== NUTF2, Nuclear transport factor 2 in Macaca mulatta ==

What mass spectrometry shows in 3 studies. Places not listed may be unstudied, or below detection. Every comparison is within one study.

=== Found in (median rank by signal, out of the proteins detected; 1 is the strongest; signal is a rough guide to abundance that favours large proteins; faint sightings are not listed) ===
- fallopian tube  #400 of 6400 (1 study)
- uterus  #380 of 4800 (1 study)
- femoral artery  #420 of 3500 (1 study)
- pituitary gland  #630 of 7200 (1 study)
- lung  #590 of 6200 (1 study)
- hippocampus  #600 of 5800 (1 study)
- ovary  #530 of 4400 (1 study)
- spleen  #660 of 6400 (1 study)
- aortic arch  #580 of 4800 (1 study)
- thymus  #700 of 6800 (1 study)
- adrenal gland  #740 of 7100 (1 study)
- heart  #550 of 3300 (1 study)
- pancreas  #700 of 5300 (1 study)
- hypothalamus  #800 of 6100 (1 study)
- thyroid gland  #740 of 5000 (1 study)
- frontal pole  #820 of 6000 (1 study)
- carotid artery  #710 of 4500 (1 study)
- supramarginal gyrus  #850 of 6200 (1 study)
- ileocecum  #790 of 5300 (1 study)
- kidney  #850 of 5900 (1 study)
- cecum  #900 of 6500 (1 study)
- superior temporal gyrus  #890 of 6000 (1 study)
- skin of back  #850 of 5300 (1 study)
- femoral vein  #670 of 3300 (1 study)
- skeletal muscle  #530 of 2000 (1 study)
- facial skin  #710 of 3400 (1 study)
- stomach  #1000 of 6600 (1 study)
- duodenum  #1000 of 5900 (1 study)
- entorhinal cortex  #470 of 1300 (1 study)
- dorsolateral prefrontal cortex  #570 of 1100 (1 study)
- seminal plasma  #710 of 1600 (1 study)
- primary visual cortex  #620 of 1200 (1 study)
- liver  #1300 of 4900 (1 study)